## Mus musculus Tyrosine-protein kinase CSK (Csk) (entries 1 to 167 of 334)

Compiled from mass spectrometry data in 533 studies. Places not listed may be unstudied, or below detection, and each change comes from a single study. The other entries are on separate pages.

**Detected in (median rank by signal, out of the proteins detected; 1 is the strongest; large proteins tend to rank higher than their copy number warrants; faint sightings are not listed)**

  spleen B cells — #240 of 5900 (2 studies, 220 to 250)
  B cells — #360 of 6000 (3 studies, 180 to 1300)
  activated B cells — #420 of 7800 (2 studies, 170 to 660)
  spleen T cells — #300 of 3300 (1 study)
  γδT17 cells — #440 of 6100 (1 study)
  bone marrow pro/pre-B cells — #410 of 4200 (1 study)
  marginal zone B cells — #460 of 4900 (1 study)
  splenic marginal zone B cells — #460 of 4900 (1 study)
  spleen — #520 of 6100 (13 studies, middle half 520 to 800)
  MIN6 cells — #690 of 8300 (1 study)
  peritoneal mast cells — #520 of 4700 (1 study)
  CD4+ T cells — #590 of 6100 (9 studies, middle half 270 to 700)
  lymph node T cells — #640 of 7000 (1 study)
  peritoneal exudate cells — #540 of 4700 (1 study)
  T cells — #560 of 5100 (4 studies, 550 to 810)
  reticulocytes — #360 of 2000 (1 study)
  naive CD4+ T cells — #500 of 3500 (4 studies, 470 to 560)
  activated CD4+ T cells — #590 of 4600 (2 studies, 420 to 760)
  naive CD8+ T cells — #600 of 4700 (2 studies, 460 to 750)
  spinal cord macrophages — #810 of 8400 (1 study)
  thymus — #820 of 7800 (3 studies, 540 to 1000)
  splenic red pulp macrophages — #760 of 6400 (1 study)
  cytotoxic T cells — #780 of 6600 (5 studies, 660 to 950)
  activated splenocytes — #690 of 5000 (1 study)
  blood basophils — #590 of 3700 (1 study)
  natural killer cells — #660 of 4600 (2 studies, 520 to 800)
  T-cell blasts — #630 of 4100 (1 study)
  blood myeloid cells — #770 of 6000 (1 study)
  gonadal white adipocytes — #880 of 7600 (1 study)
  Th2 cells — #850 of 7200 (2 studies, 750 to 950)
  hematopoietic stem cells — #710 of 4900 (2 studies, 510 to 910)
  CD8+ T cells — #830 of 6500 (15 studies, middle half 600 to 950)
  lung neutrophils — #650 of 4000 (2 studies, 480 to 820)
  preMegE bone marrow progenitors — #670 of 4200 (1 study)
  preCFU-E bone marrow progenitors — #730 of 4400 (1 study)
  splenic CD4+ T cells — #460 of 1700 (1 study)
  B16-F10 cells — #990 of 7400 (1 study)
  pre-B cells — #640 of 3000 (2 studies, 440 to 840)
  dorsal root ganglion macrophages — #530 of 1900 (1 study)
  calvaria — #830 of 4600 (1 study)
  B16 cells — #930 of 5600 (1 study)
  activated T cells — #590 of 2300 (1 study)
  IMG microglial cells — #1100 of 7700 (2 studies, 1000 to 1200)
  olfactory bulb — #870 of 4800 (2 studies, 720 to 1000)
  peritoneal macrophages — #1000 of 6800 (1 study)
  cultured microglia — #1100 of 7000 (1 study)
  embryo head — #1100 of 7400 (1 study)
  Hoxb8-derived macrophages — #940 of 5100 (2 studies, 880 to 1000)
  bone marrow neutrophils — #840 of 4000 (3 studies, 830 to 880)
  BMA3.1A7 cells — #1000 of 5500 (1 study)
  forearm bone — #1100 of 6400 (1 study)
  microglia — #1000 of 5600 (10 studies, middle half 810 to 1300)
  cortical GFP-negative cells — #850 of 3900 (2 studies, 200 to 1500)
  induced regulatory T cells — #840 of 3800 (1 study)
  glomeruli — #1400 of 9700 (1 study)
  MutuDC cells — #1100 of 6400 (1 study)
  spermatogonia — #1100 of 5900 (2 studies, 910 to 1200)
  blood progenitor cells — #1300 of 8300 (1 study)
  iKras PDAC cells — #1000 of 5100 (1 study)
  mesangial cells — #840 of 3500 (1 study)
  preosteoclasts — #1100 of 5600 (1 study)
  J774A.1 cells — #1100 of 5900 (1 study)
  dendritic cells — #340 of 560 (1 study)
  neocortex — #1000 of 5100 (1 study)
  inhibitory forebrain neurons — #900 of 3800 (1 study)
  kidney glomerulus — #1400 of 8800 (1 study)
  tenocytes — #1200 of 6200 (1 study)
  pelvis — #1200 of 6100 (1 study)
  bone marrow monocytes — #960 of 4100 (1 study)
  leukemia stem cells — #1200 of 6100 (2 studies, 1000 to 1300)
  RAW264.7 cells — #1100 of 4900 (5 studies, 820 to 1700)
  bone marrow — #1200 of 6200 (3 studies)
  femur — #1200 of 6200 (1 study)
  dorsal root ganglion — #1400 of 7900 (3 studies, 660 to 2300)
  embryonic cerebral cortex — #1200 of 6200 (2 studies, 990 to 1500)
  neuroblastoma tumor — #1400 of 8200 (2 studies, 1200 to 1700)
  lung tumor — #1100 of 5000 (2 studies, 870 to 1400)
  immortalized bone marrow-derived macrophages — #1100 of 4400 (5 studies, 860 to 1200)
  Ba/F3 cells — #1100 of 4900 (3 studies, 1000 to 1800)
  immortalized macrophages — #1200 of 4900 (1 study)
  macrophages — #1200 of 5500 (2 studies, 1100 to 1300)
  alveolar macrophages — #1100 of 4000 (1 study)
  somites — #1400 of 7500 (1 study)
  bone marrow-derived macrophages — #1000 of 3600 (13 studies, middle half 820 to 1200)
  hematopoietic progenitor cells — #1400 of 6600 (1 study)
  muscle stem cells — #1300 of 5900 (2 studies, 1300 to 1400)
  jejunum — #1300 of 5400 (3 studies, 1100 to 2500)
  bone marrow-derived dendritic cells — #950 of 2900 (2 studies, 890 to 1000)
  anterior presomitic mesoderm — #1600 of 7500 (1 study)
  hippocampal neurons — #1600 of 7300 (2 studies, 1500 to 1600)
  cortical astrocytes — #1500 of 6500 (1 study)
  cancer-associated fibroblasts — #1400 of 5500 (1 study)
  N9 microglia — #1500 of 6300 (1 study)
  bone marrow-derived dendritic cells (Mus musculus with Murine coronavirus) — #950 of 2600 (1 study)
  cortical neurons (Mus musculus with West Nile virus) — #1300 of 4800 (1 study)
  C2C12 cells — #1500 of 6100 (2 studies, 1100 to 1900)
  sciatic nerve — #1400 of 5500 (6 studies, 1000 to 1900)
  monocytic MDSCs — #830 of 1900 (1 study)
  lens fiber cells — #940 of 2300 (1 study)
  peripheral nerve — #1100 of 2900 (1 study)
  BV-2 cells — #1500 of 6100 (4 studies, 1200 to 2100)
  lung — #1500 of 5700 (18 studies, middle half 1200 to 1900)
  synovial fluid — #890 of 2000 (1 study)
  gastric epithelial cells — #1300 of 4400 (1 study)
  skin fibroblasts — #1500 of 5400 (1 study)
  posterior presomitic mesoderm — #1800 of 7400 (1 study)
  hepatocytes — #1800 of 7600 (3 studies, 1600 to 3600)
  liver sinusoidal endothelial cells — #1700 of 6500 (1 study)
  paw skin — #1800 of 6900 (2 studies, 1600 to 1900)
  cortical cultures (Mus musculus with Human alphaherpesvirus 1) — #1400 of 4100 (1 study)
  thoracic aorta — #1900 of 7900 (1 study)
  LLC cells — #1600 of 5500 (1 study)
  Th17 cells — #1500 of 4600 (2 studies, 860 to 2000)
  abscess interface (Mus musculus with Staphylococcus aureus) — #1000 of 2200 (1 study)
  retinal progenitor cells — #1500 of 4700 (1 study)
  bone marrow inflammatory monocytes — #1800 of 6700 (1 study)
  mast cells — #1800 of 6600 (1 study)
  head — #1700 of 5800 (1 study)
  RAW264.7 cells (Mus musculus with Streptococcus suis) — #1200 of 2800 (1 study)
  NSC-34 cells — #1800 of 6300 (1 study)
  lineage-negative bone marrow cells — #1500 of 4000 (1 study)
  Paneth cells — #1600 of 4600 (1 study)
  subcutaneous adipose tissue — #1800 of 6200 (2 studies, 1400 to 2300)
  visceral adipose tissue — #1900 of 6300 (2 studies, 1600 to 2100)
  cortical neurons — #1700 of 5200 (8 studies, middle half 1400 to 2000)
  Paneth cells (Mus musculus with Salmonella enterica) — #1600 of 4600 (1 study)
  subcutaneous white adipose tissue — #1800 of 6100 (3 studies, 1800 to 2600)
  Hoxb8-derived neutrophils — #1500 of 3900 (1 study)
  spinal cord neural stem cells — #1700 of 5400 (1 study)
  pericytes — #1700 of 5000 (1 study)
  glomerulus — #1900 of 6100 (5 studies, 1300 to 3100)
  podocytes — #1800 of 5500 (2 studies, 1300 to 2200)
  blood plasma — #1200 of 2400 (1 study)
  cardiac outflow tract — #2000 of 6200 (1 study)
  midbrain — #1800 of 5100 (1 study)
  muscle satellite cells — #1300 of 2700 (1 study)
  colon epithelial cells — #2100 of 6800 (3 studies, 1800 to 3100)
  AML cells — #1900 of 5600 (1 study)
  calvarial osteoblasts — #1800 of 4800 (1 study)
  Hoxb8-FL cells — #1300 of 2600 (1 study)
  cortical cultures — #1700 of 4200 (1 study)
  lens — #1500 of 3100 (2 studies, 1400 to 1500)
  nucleus accumbens — #1900 of 5400 (1 study)
  stomach — #2300 of 7700 (3 studies, 2000 to 2600)
  small intestine — #2100 of 6000 (2 studies, 1600 to 2600)
  embryonic fibroblasts — #2200 of 6400 (22 studies, middle half 1700 to 2700)
  Hoxb8 progenitor cells — #1900 of 4800 (1 study)
  ovary — #2300 of 6900 (2 studies, 2200 to 2300)
  NCU10K cells — #1600 of 3600 (1 study)
  skin — #2100 of 5500 (2 studies, 1700 to 2400)
  pancreatic cancer organoids — #2000 of 5100 (1 study)
  primary neurons — #2700 of 9200 (1 study)
  ileum — #2200 of 6100 (1 study)
  liver — #2000 of 5400 (63 studies, middle half 1800 to 2400)
  kidney abscess (Mus musculus with Staphylococcus aureus) — #1300 of 2100 (1 study)
  Neuro-2a cells — #2400 of 7200 (2 studies, 1800 to 3000)
  astrocytes — #2300 of 6800 (2 studies, 510 to 4200)
  neural progenitor cells — #1900 of 4600 (2 studies, 1600 to 2300)
  lung fibroblasts — #2400 of 7100 (1 study)
  saliva — #1500 of 2700 (1 study)
  fibroblasts — #2300 of 6400 (2 studies, 1300 to 3300)
  bone marrow-derived macrophages (Mus musculus with Mycobacterium avium) — #1300 of 2100 (1 study)
  forebrain — #2500 of 7600 (1 study)
  colon (Mus musculus with Citrobacter rodentium) — #2000 of 4700 (1 study)
  spinal cord stem cell cultures — #2000 of 4900 (1 study)
  CLU177 cells — #1900 of 4100 (1 study)
  colon — #1900 of 4400 (8 studies, middle half 1900 to 2100)